Title: Putative metallopeptidase (PA14_08540), Pseudomonas aeruginosa

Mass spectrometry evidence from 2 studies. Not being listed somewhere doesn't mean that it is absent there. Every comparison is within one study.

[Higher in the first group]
  nutrient-replete growth vs 48 h nitrogen starvation — Pseudomonas aeruginosa UCBPP-PA14 cells in MOPS minimal medium — 170× (n=4)

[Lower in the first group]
  6 h vs 1 h of growth — Pseudomonas aeruginosa PA14 liquid cultures — 2.1× (n=4)
  10 h vs 1 h of growth — Pseudomonas aeruginosa PA14 liquid cultures — 2.2× (n=4)